HPCA1 (Leucine-rich repeat receptor protein kinase HPCA1) in Arabidopsis thaliana [Q8GZ99]

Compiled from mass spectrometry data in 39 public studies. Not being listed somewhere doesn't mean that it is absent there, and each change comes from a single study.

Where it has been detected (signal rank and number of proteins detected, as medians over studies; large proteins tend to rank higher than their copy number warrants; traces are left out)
leaf epidermis | rank 160 of 3700 (1 study)
leaf epidermis (Arabidopsis thaliana with Fusarium graminearum) | rank 160 of 3600 (1 study)
root | rank 1300 of 5700 (6 studies, 210 to 5000)
seedling | rank 1600 of 5000 (10 studies, middle half 1300 to 2800)
leaf | rank 1500 of 3000 (7 studies, 760 to 2200)
whole plant | rank 2100 of 4600 (5 studies, 1300 to 2800)
shoot | rank 2100 of 4400 (5 studies, 190 to 2300)
rosette | rank 2300 of 4600 (2 studies, 2200 to 2300)

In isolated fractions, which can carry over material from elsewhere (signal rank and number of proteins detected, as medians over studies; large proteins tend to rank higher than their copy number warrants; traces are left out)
root, plasma membrane | rank 470 of 4800 (1 study)
leaf, membranes | rank 640 of 2600 (1 study)

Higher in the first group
pNHP1 line vs wild type [leaves of 28-day-old Arabidopsis thaliana plants]: 1.9× (n=3)
pNHP2 line vs wild type [leaves of 28-day-old Arabidopsis thaliana plants]: 1.9× (n=3)
bpg2 mutant with heterozygous uS10c deletion vs wild type [3-day-old Arabidopsis thaliana seedlings]: 18× (n=3)
nitrogen starvation vs control with nitrogen [Arabidopsis thaliana Col-0 plants]: 1.6× (n=4)

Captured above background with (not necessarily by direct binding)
FER-GFP pull-down vs Lti6b-GFP pull-down, both Silwet mock treated [anti-GFP pull-downs from rosettes of 5-week-old Arabidopsis thaliana Col-0 plants]: quantified only in FER Silwet (n=4)
YFP-RH3 pull-down vs untransformed control, Pst DC3000 hrcC- inoculated [anti-GFP pull-downs from leaves of adult Arabidopsis thaliana plants inoculated with Pseudomonas syringae pv. tomato DC3000 hrcC-]: 9.1× (n=3)
TurboID-YFP-LTI6b pull-down vs no-bait background control, in Col-0 [streptavidin pull-downs from 5-day-old Arabidopsis thaliana whole seedlings]: quantified only in Col-0 LTI6b bait (n=3)
TurboID-YFP-LTI6b pull-down vs untagged Col-0 background [streptavidin pull-downs from biotin-treated Col-0 seedlings expressing TurboID-YFP-LTI6b vs streptavidin pull-downs from biotin-treated Col-0 seedlings without TurboID construct]: quantified only in LTI6b in Col-0 (n=3)
TurboID-YFP-LTI6b pull-down vs untagged rhm1-1 background [streptavidin pull-downs from biotin-treated rhm1-1 mutant seedlings expressing TurboID-YFP-LTI6b vs streptavidin pull-downs from biotin-treated rhm1-1 mutant seedlings without TurboID construct]: quantified only in LTI6b in rhm1-1 (n=3)
TurboID-ROP6 pull-down vs TurboID-YFP alone, both mock-treated [streptavidin pull-downs from 7-day-old Arabidopsis thaliana seedlings expressing TurboID-Venus-ROP6 vs streptavidin pull-downs from 7-day-old Arabidopsis thaliana seedlings expressing TurboID-YFP]: quantified only in ROP6 mock (n=3)
NRL5-miniTurbo pull-down vs promoter-only YFP-miniTurbo, both on control plates [miniTurbo proximity-labelling pull-downs from Arabidopsis thaliana seedlings]: 5.2× (n=6)
NRL5-miniTurbo pull-down vs promoter-only YFP-miniTurbo, both under low water potential [miniTurbo proximity-labelling pull-downs from Arabidopsis thaliana seedlings]: 8.9× (n=4)
NRL5 P335L-miniTurbo pull-down vs promoter-only YFP-miniTurbo, both on control plates [miniTurbo proximity-labelling pull-downs from Arabidopsis thaliana seedlings]: 6.1× (n=6)